# PFKM (ATP-dependent 6-phosphofructokinase, muscle type) in Sus scrofa

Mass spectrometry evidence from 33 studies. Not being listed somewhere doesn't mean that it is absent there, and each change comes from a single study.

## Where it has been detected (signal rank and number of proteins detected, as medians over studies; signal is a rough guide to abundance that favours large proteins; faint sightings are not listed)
pituitary gland; no. 26 of 6400 (1 study)
biceps femoris muscle; no. 33 of 910 (1 study)
skeletal muscle; no. 48 of 1800 (4 studies, 36 to 95)
triceps brachii muscle; no. 40 of 950 (1 study)
caudate nucleus; no. 130 of 5100 (1 study)
skeletal muscle (upper arm); no. 74 of 1600 (1 study)
skeletal muscle (thigh); no. 79 of 1700 (1 study)
left ventricle; no. 140 of 5000 (1 study)
skeletal muscle; no. 60 of 780 (1 study)
cerebral cortex; no. 160 of 4600 (1 study)
right ventricle; no. 170 of 5000 (1 study)
fermented sausage (Sus scrofa with Lactococcus lactis); no. 120 of 1900 (1 study)
left atrium; no. 200 of 5200 (1 study)
heart left ventricle; no. 140 of 2400 (2 studies, 100 to 170)
longissimus dorsi muscle; no. 220 of 5100 (1 study)
right atrium; no. 220 of 5200 (1 study)
heart; no. 130 of 1700 (3 studies, 100 to 300)
retina; no. 100 of 610 (3 studies, 88 to 110)
adenohypophysis; no. 220 of 2600 (1 study)
oocytes; no. 460 of 1700 (1 study)
breast; no. 560 of 2200 (1 study)
jejunum; no. 730 of 3500 (1 study)
duodenum; no. 740 of 3500 (1 study)
sperm; no. 580 of 1700 (1 study)
sperm; no. 590 of 1500 (2 studies, 330 to 840)
proximal colon; no. 960 of 3500 (1 study)
stomach fundus; no. 960 of 2400 (1 study)
anterior pituitary cells; no. 1800 of 6400 (1 study)
lung; no. 1900 of 6100 (1 study)
stomach pylorus; no. 1400 of 3000 (1 study)
pancreatic ductal organoids; no. 2300 of 8300 (1 study)
granulosa cells; no. 1700 of 4300 (1 study)
kidney; no. 1500 of 3300 (1 study)
cecum; no. 1700 of 3500 (1 study)
lung lower lobe; no. 2000 of 3200 (1 study)
lung upper lobe; no. 1900 of 2900 (1 study)
lung; no. 2500 of 4600 (1 study)
pancreas; no. 3300 of 6500 (2 studies, 2600 to 3900)
endometrium; no. 3000 of 5100 (1 study)

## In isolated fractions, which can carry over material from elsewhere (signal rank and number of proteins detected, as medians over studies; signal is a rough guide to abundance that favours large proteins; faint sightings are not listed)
gastric parietal cells, tubulovesicles; no. 690 of 2400 (1 study)

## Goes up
6 months vs 0 months old, large-body Lijiang pigs, in longissimus dorsi muscle of large-body Lijiang pigs: 26-fold (n=3)
6 months vs 0 months old, small-body Lijiang pigs, in longissimus dorsi muscle of small-body Lijiang pigs: 12-fold (n=3)

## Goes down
DMD exon 52 deletion vs wild type, younger than 1 week, in skeletal muscle of domestic pigs: 2.6-fold (n=4)
Duchenne muscular dystrophy model (DMD exon 52 deletion) vs wild type, in skeletal muscle (tibialis cranialis) of 3.5-month-old pigs: 1.9-fold (n=3)